== LPS 20:2 ==

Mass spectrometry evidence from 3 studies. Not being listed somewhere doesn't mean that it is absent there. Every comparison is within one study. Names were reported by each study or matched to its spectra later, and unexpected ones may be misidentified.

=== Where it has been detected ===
* cerebral cortex (Mus musculus) — 1 study
* skeletal muscle (Mus musculus) — 1 study

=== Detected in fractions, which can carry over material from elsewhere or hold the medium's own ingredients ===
* corpus luteum, lipid droplets (Bos taurus) — 1 study

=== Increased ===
* FTD with GRN mutation vs controls [postmortem superior parietal white matter of human brain]: 1.7× (n=6)